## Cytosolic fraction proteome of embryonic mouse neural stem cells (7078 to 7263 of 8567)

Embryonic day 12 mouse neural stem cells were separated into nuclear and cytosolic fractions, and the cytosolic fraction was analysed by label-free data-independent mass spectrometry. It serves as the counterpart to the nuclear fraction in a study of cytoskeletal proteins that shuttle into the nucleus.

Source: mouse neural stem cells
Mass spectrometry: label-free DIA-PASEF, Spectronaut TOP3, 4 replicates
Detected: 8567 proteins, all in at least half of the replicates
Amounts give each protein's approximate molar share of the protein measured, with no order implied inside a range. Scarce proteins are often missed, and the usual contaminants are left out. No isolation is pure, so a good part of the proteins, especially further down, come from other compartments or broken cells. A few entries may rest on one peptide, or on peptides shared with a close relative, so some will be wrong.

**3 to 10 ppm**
Abhd13, Protein ABHD13 [Q80UX8]  known location: membrane
Abhd16a, Phosphatidylserine lipase ABHD16A [Q9Z1Q2]  known location: membrane
Acbd5, Acyl-CoA-binding domain-containing protein 5 [Q5XG73]  known location: peroxisome
Adgrl1, Adhesion G protein-coupled receptor L1 [Q80TR1]  known location: cell membrane and cell projection
Amacr, Alpha-methylacyl-CoA racemase [O09174]  known location: peroxisome and mitochondrion
Ano6, Anoctamin-6 [Q6P9J9]  known location: cell membrane
Ap3m2, AP-3 complex subunit mu-2 [Q8R2R9]  known location: Golgi and cytoplasmic vesicle membrane
Apobec3, DNA dC->dU-editing enzyme APOBEC-3 [Q99J72]  known location: cytoplasm
Arl5a, ADP-ribosylation factor-like protein 5A [Q80ZU0]
Asxl2, Putative Polycomb group protein ASXL2 [Q8BZ32]  known location: nucleus
Asxl3, Putative Polycomb group protein ASXL3 [Q8C4A5]  known location: nucleus
Atg101, Autophagy-related protein 101 [Q9D8Z6]  known location: cytoplasm and preautophagosomal structure
Atg4c, Cysteine protease ATG4C [Q811C2]  known location: cytoplasm
Atp13a3, Polyamine-transporting ATPase 13A3 [Q5XF89]  known location: recycling endosome membrane and early endosome membrane
Atpaf1, ATP synthase mitochondrial F1 complex assembly factor 1 [Q811I0]  known location: mitochondrion
Atrnl1, Attractin-like protein 1 [Q6A051]  known location: cell membrane
Bmi1, Polycomb complex protein BMI-1 [P25916]  known location: nucleus and cytoplasm
Borcs7, BLOC-1-related complex subunit 7 [Q9CRC6]  known location: lysosome
Camlg, Guided entry of tail-anchored proteins factor CAMLG [P49070]  known location: endoplasmic reticulum
Cav1, Caveolin-1 [P49817]  known location: Golgi and cell membrane
Cd109, CD109 antigen [Q8R422]  known location: cell membrane
Cdk2ap1, Cyclin-dependent kinase 2-associated protein 1 [O35207]  known location: nucleus and chromosome
Cdr2, Cerebellar degeneration-related protein 2 [P97817]
Cenpb, Major centromere autoantigen B [P27790]  known location: nucleus and chromosome
Cers5, Ceramide synthase 5 [Q9D6K9]  known location: endoplasmic reticulum
Cfap20dc, Protein CFAP20DC [Q6P2K3]
Chst3, Carbohydrate sulfotransferase 3 [O88199]  known location: Golgi
Cnp, 2',3'-cyclic-nucleotide 3'-phosphodiesterase [P16330]  known location: membrane and melanosome
Csnk1g1, Casein kinase I isoform gamma-1 [Q8BTH8]  known location: cytoplasm
Cyth3, Cytohesin-3 [O08967]  known location: cytoplasm and cytosol
Dbf4, Protein DBF4 homolog A [Q9QZ41]  known location: nucleus
Dffb, DNA fragmentation factor subunit beta [O54788]  known location: cytoplasm and nucleus
Dll1, Delta-like protein 1 [Q61483]  known location: apical cell membrane and cell junction
Dnajc1, DnaJ homolog subfamily C member 1 [Q61712]  known location: endoplasmic reticulum and nucleus
Dnttip2, Deoxynucleotidyltransferase terminal-interacting protein 2 [Q8R2M2]  known location: nucleus and nucleolus
Dock8, Dedicator of cytokinesis protein 8 [Q8C147]  known location: cytoplasm and cell membrane
Dok1, Docking protein 1 [P97465]  known location: cytoplasm and nucleus
Dpf1, Zinc finger protein neuro-d4 [Q9QX66]  known location: cytoplasm and nucleus
Dpm1, Dolichol-phosphate mannosyltransferase subunit 1 [O70152]  known location: endoplasmic reticulum
Dusp7, Dual specificity protein phosphatase 7 [Q91Z46]  known location: cytoplasm
Ebp, 3-beta-hydroxysteroid-Delta(8),Delta(7)-isomerase [P70245]  known location: endoplasmic reticulum and nucleus
Ecm1, Extracellular matrix protein 1 [Q61508]  known location: secreted and extracellular space
Eef2kmt, Protein-lysine N-methyltransferase EEF2KMT [Q3UZW7]  known location: cytoplasm
Emx2, Homeobox protein EMX2 [Q04744]  known location: nucleus and cell projection
Ergic2, Endoplasmic reticulum-Golgi intermediate compartment protein 2 [Q9CR89]  known location: endoplasmic reticulum and Golgi
Eri2, ERI1 exoribonuclease 2 [Q5BKS4]
Esyt1, Extended synaptotagmin-1 [Q3U7R1]  known location: endoplasmic reticulum and cell membrane
Fam168a, Protein FAM168A [Q8BGZ2]
Fbxl21, F-box/LRR-repeat protein 21 [Q8BFZ4]  known location: cytoplasm and cytosol
Foxo6, Forkhead box protein O6 [Q70KY4]  known location: cytoplasm and nucleus
Fzd3, Frizzled-3 [Q61086]  known location: membrane and cell membrane
Gab2, GRB2-associated-binding protein 2 [Q9Z1S8]  known location: cytoplasm and cell membrane
Gas2, Growth arrest-specific protein 2 [P11862]  known location: cytoplasm and cytoskeleton
Gde1, Glycerophosphodiester phosphodiesterase 1 [Q9JL56]  known location: cell membrane and cytoplasmic vesicle membrane
Ggact, Gamma-glutamylaminecyclotransferase [Q923B0]
Glce, D-glucuronyl C5-epimerase [Q9EPS3]  known location: Golgi
Gon7, EKC/KEOPS complex subunit GON7 [P0C8B4]  known location: nucleus
Gskip, GSK3B-interacting protein [Q8BGR8]  known location: cytoplasm and nucleus
Habp4, Intracellular hyaluronan-binding protein 4 [Q9JKS5]  known location: nucleus and cytoplasm
Hapstr1, HUWE1-associated protein modifying stress responses [Q14AM7]  known location: nucleus and cytoplasm
Hgsnat, Heparan-alpha-glucosaminide N-acetyltransferase [Q3UDW8]  known location: lysosome
Hipk1, Homeodomain-interacting protein kinase 1 [O88904]  known location: nucleus and cytoplasm
Hmbox1, Homeobox-containing protein 1 [Q8BJA3]  known location: nucleus and cytoplasm
Hps4, BLOC-3 complex member HPS4 [Q99KG7]
Hyls1, Centriolar and ciliogenesis-associated protein HYLS1 [Q9CXX0]  known location: cytoplasm and cell projection
Intu, Protein inturned [Q059U7]  known location: cytoplasm and cell surface
Klhl24, Kelch-like protein 24 [Q8BRG6]  known location: perikaryon and cell projection
Large1, Xylosyl- and glucuronyltransferase LARGE1 [Q9Z1M7]  known location: Golgi
Lin54, Protein lin-54 homolog [Q571G4]  known location: nucleus
Lmf2, Lipase maturation factor 2 [Q8C3X8]  known location: endoplasmic reticulum
Lrrn3, Leucine-rich repeat neuronal protein 3 [Q8CBC6]  known location: membrane
Mamld1, Mastermind-like domain-containing protein 1 [P0C6A2]  known location: nucleus
Map3k20, Mitogen-activated protein kinase kinase kinase 20 [Q9ESL4]  known location: cytoplasm and nucleus
Mapkbp1, Mitogen-activated protein kinase-binding protein 1 [Q6NS57]  known location: cytoplasm and nucleus
Mars2, Methionine--tRNA ligase, mitochondrial [Q499X9]  known location: mitochondrion
Mecp2, Methyl-CpG-binding protein 2 [Q9Z2D6]  known location: nucleus
Med13l, Mediator of RNA polymerase II transcription subunit 13-like [Q6JPI3]  known location: nucleus
Megf8, Multiple epidermal growth factor-like domains protein 8 [P60882]  known location: membrane
Micall2, MICAL-like protein 2 [Q3TN34]  known location: cell membrane and cell junction
Miga1, Mitoguardin 1 [Q4QQM5]  known location: mitochondrion
Mocs1, Molybdenum cofactor biosynthesis protein 1 [Q5RKZ7]
Mrpl10, Large ribosomal subunit protein uL10m [Q3TBW2]  known location: mitochondrion
Mrpl33, Large ribosomal subunit protein bL33m [Q9CQP0]  known location: mitochondrion
Mterf2, Transcription termination factor 2, mitochondrial [Q8BKY8]  known location: mitochondrion
Mterf3, Transcription termination factor 3, mitochondrial [Q8R3J4]  known location: mitochondrion
Mtf2, Metal-response element-binding transcription factor 2 [Q02395]  known location: nucleus
Mthfd2l, Bifunctional methylenetetrahydrofolate dehydrogenase/cyclohydrolase 2, mitochondrial [D3YZG8]  known location: mitochondrion
Mttp, Microsomal triglyceride transfer protein large subunit [O08601]  known location: endoplasmic reticulum and Golgi
Myo10, Unconventional myosin-X [F8VQB6]  known location: cytoplasm and cytosol
Myo19, Unconventional myosin-XIX [Q5SV80]  known location: mitochondrion and cytoplasm
Nectin2, Nectin-2 [P32507]  known location: cell membrane
Neu1, Sialidase-1 [O35657]  known location: lysosome and cell membrane
Nfat5, Nuclear factor of activated T-cells 5 [Q9WV30]  known location: nucleus and cytoplasm
Nr2c1, Nuclear receptor subfamily 2 group C member 1 [Q505F1]  known location: nucleus and pml body
Nr3c1, Glucocorticoid receptor [P06537]  known location: cytoplasm and nucleus
Nrxn2, Neurexin-2 [E9Q7X7]  known location: presynaptic cell membrane
Nt5dc3, 5'-nucleotidase domain-containing protein 3 [Q3UHB1]
Ntn1, Netrin-1 [O09118]  known location: secreted and cytoplasm
Nudt19, Acyl-coenzyme A diphosphatase NUDT19 [P11930]  known location: peroxisome
Nup35, Nucleoporin NUP35 [Q8R4R6]  known location: nucleus and nuclear pore complex
Ofd1, Centriole and centriolar satellite protein OFD1 [Q80Z25]  known location: cytoplasm and cytoskeleton
Orc2, Origin recognition complex subunit 2 [Q60862]  known location: nucleus
Ormdl1, ORM1-like protein 1 [Q921I0]  known location: endoplasmic reticulum
Osbpl6, Oxysterol-binding protein-related protein 6 [Q8BXR9]  known location: nucleus and cytoplasm
Osbpl8, Oxysterol-binding protein-related protein 8 [B9EJ86]  known location: endoplasmic reticulum and nucleus
Paxip1, PAX-interacting protein 1 [Q6NZQ4]  known location: nucleus and chromosome
Pbx3, Pre-B-cell leukemia transcription factor 3 [O35317]  known location: nucleus
Pex3, Peroxisomal biogenesis factor 3 [Q9QXY9]  known location: peroxisome
Pfkfb1, 6-phosphofructo-2-kinase/fructose-2,6-bisphosphatase 1 [P70266]
Pgs1, CDP-diacylglycerol--glycerol-3-phosphate 3-phosphatidyltransferase, mitochondrial [Q8BHF7]  known location: mitochondrion
Pigo, GPI ethanolamine phosphate transferase 3, catalytic subunit [Q9JJI6]  known location: endoplasmic reticulum
Plxna3, Plexin-A3 [P70208]  known location: cell membrane
Pnrc2, Proline-rich nuclear receptor coactivator 2 [Q9CR73]  known location: nucleus and cytoplasm
Poc1b, POC1 centriolar protein homolog B [Q8BHD1]  known location: cytoplasm and cytoskeleton
Pou2f1, POU domain, class 2, transcription factor 1 [P25425]  known location: nucleus
Ppp1r16a, Protein phosphatase 1 regulatory subunit 16A [Q923M0]  known location: cell membrane
Ppp1r35, Protein phosphatase 1 regulatory subunit 35 [Q9D8C8]  known location: cytoplasm and cytoskeleton
Ppp2r3d, Serine/threonine-protein phosphatase 2A regulatory subunit B'' subunit delta [Q9Z176]
Prkg2, cGMP-dependent protein kinase 2 [Q61410]  known location: apical cell membrane and cell membrane
Prpf18, Pre-mRNA-splicing factor 18 [Q8BM39]  known location: nucleus
Pygo1, Pygopus homolog 1 [Q9D0P5]  known location: nucleus
Rab11fip4, Rab11 family-interacting protein 4 [Q8BQP8]  known location: recycling endosome membrane and cleavage furrow
Rab40c, Ras-related protein Rab-40C [Q8VHQ4]  known location: cell membrane and cytoplasm
Rbks, Ribokinase [Q8R1Q9]  known location: cytoplasm and nucleus
Rbm38, RNA-binding protein 38 [Q62176]  known location: cytoplasm and cytosol
Rbm48, RNA-binding protein 48 [Q8K2X2]
Rbms1, RNA-binding motif, single-stranded-interacting protein 1 [Q91W59]  known location: nucleus
Rcsd1, CapZ-interacting protein [Q3UZA1]
Rfesd, Rieske domain-containing protein [Q8K2P6]
Ring1, E3 ubiquitin-protein ligase RING1 [O35730]  known location: nucleus
Rmnd1, Required for meiotic nuclear division protein 1 homolog [Q8CI78]  known location: mitochondrion
Rnase4, Ribonuclease 4 [Q9JJH1]  known location: secreted
Robo1, Roundabout homolog 1 [O89026]  known location: cell membrane and cell projection
Robo3, Roundabout homolog 3 [Q9Z2I4]  known location: membrane
Rrm2b, Ribonucleoside-diphosphate reductase subunit M2 B [Q6PEE3]  known location: cytoplasm and nucleus
Rspo1, R-spondin-1 [Q9Z132]  known location: secreted and nucleus
Sanbr, SANT and BTB domain regulator of class switch recombination [Q68FF0]
Sco2, Protein SCO2 homolog, mitochondrial [Q8VCL2]  known location: mitochondrion
Sel1l, Protein sel-1 homolog 1 [Q9Z2G6]  known location: endoplasmic reticulum
Sema4c, Semaphorin-4C [Q64151]  known location: postsynaptic density membrane and cytoplasmic vesicle
Sh3bp1, SH3 domain-binding protein 1 [P55194]  known location: cell projection and cell junction
Shkbp1, SH3KBP1-binding protein 1 [Q6P7W2]  known location: lysosome
Sil1, Nucleotide exchange factor SIL1 [Q9EPK6]  known location: endoplasmic reticulum
Sipa1l3, Signal-induced proliferation-associated 1-like protein 3 [G3X9J0]  known location: apical cell membrane
Slc16a13, Monocarboxylate transporter 13 [Q8CE94]  known location: Golgi and cell membrane
Slc27a3, Long-chain fatty acid transport protein 3 [O88561]  known location: mitochondrion
Slc2a13, Proton myo-inositol cotransporter [Q3UHK1]  known location: cell membrane
Slc38a2, Sodium-coupled neutral amino acid symporter 2 [Q8CFE6]  known location: cell membrane
Slc44a1, Choline transporter-like protein 1 [Q6X893]  known location: cell membrane and mitochondrion
Slx4ip, Protein SLX4IP [Q9D7Y9]
Smarcd1, SWI/SNF-related matrix-associated actin-dependent regulator of chromatin subfamily D member 1 [Q61466]  known location: nucleus
Snapc2, snRNA-activating protein complex subunit 2 [Q91XA5]  known location: nucleus
Stom, Stomatin [P54116]  known location: cell membrane and cytoplasm
Taf9b, Transcription initiation factor TFIID subunit 9B [Q6NZA9]  known location: nucleus
Tbccd1, TBCC domain-containing protein 1 [Q640P7]  known location: cytoplasm and cytoskeleton
Tceal8, Transcription elongation factor A protein-like 8 [Q9CZY2]  known location: nucleus
Tepsin, AP-4 complex accessory subunit Tepsin [Q3U3N6]  known location: Golgi and cytoplasmic vesicle
Terf2, Telomeric repeat-binding factor 2 [O35144]  known location: nucleus and chromosome
Tgfbi, Transforming growth factor-beta-induced protein ig-h3 [P82198]  known location: secreted and extracellular space
Timm17a, Mitochondrial import inner membrane translocase subunit Tim17-A [Q9Z0V8]  known location: mitochondrion
Tm2d2, TM2 domain-containing protein 2 [Q8R0I4]  known location: membrane
Tnr, Tenascin-R [Q8BYI9]  known location: secreted and extracellular space
Tor2a, Torsin-2A [Q8R1J9]  known location: endoplasmic reticulum
Tpcn1, Two pore calcium channel protein 1 [Q9EQJ0]  known location: lysosome and endosome membrane
Tram1, Translocating chain-associated membrane protein 1 [Q91V04]  known location: endoplasmic reticulum
Trerf1, Transcriptional-regulating factor 1 [Q8BXJ2]  known location: nucleus
Trim35, E3 ubiquitin-protein ligase TRIM35 [Q8C006]  known location: cytoplasm and nucleus
Trmo, tRNA (adenine(37)-N6)-methyltransferase [Q562D6]
Trmt13, tRNA:m(4)X modification enzyme TRM13 homolog [Q8BYH3]
Trps1, Zinc finger transcription factor Trps1 [Q925H1]  known location: nucleus
Trub2, Pseudouridylate synthase TRUB2, mitochondrial [Q91WG3]  known location: mitochondrion
Twsg1, Twisted gastrulation protein homolog 1 [Q9EP52]  known location: secreted
Tysnd1, Peroxisomal leader peptide-processing protease [Q9DBA6]  known location: peroxisome
Tyw1, S-adenosyl-L-methionine-dependent tRNA 4-demethylwyosine synthase TYW1 [Q8BJM7]
Uqcc5, Ubiquinol-cytochrome c reductase complex assembly factor 5 [Q8C1Q6]  known location: mitochondrion
Usp13, Ubiquitin carboxyl-terminal hydrolase 13 [Q5BKP2]  known location: cytoplasm
Usp46, Ubiquitin carboxyl-terminal hydrolase 46 [P62069]  known location: cytoplasm
Zfp120, Zinc finger protein 120 [Q8BZW4]  known location: nucleus
Zfp62, Zinc finger protein 62 [Q8C827]  known location: nucleus
Zgrf1, 5'-3' DNA helicase ZGRF1 [Q0VGT4]  known location: nucleus
Zkscan3, Zinc finger protein with KRAB and SCAN domains 3 [Q91VW9]  known location: nucleus and cytoplasm
Znf12, Zinc finger protein 12 [Q7TSI0]  known location: nucleus
Znf143, Zinc finger protein 143 [O70230]  known location: nucleus
Znf354c, Zinc finger protein 354C [Q571J5]  known location: nucleus and cytoplasm
Znf516, Zinc finger protein 516 [Q7TSH3]  known location: nucleus
Znf689, Zinc finger protein 689 [Q8BKK5]  known location: nucleus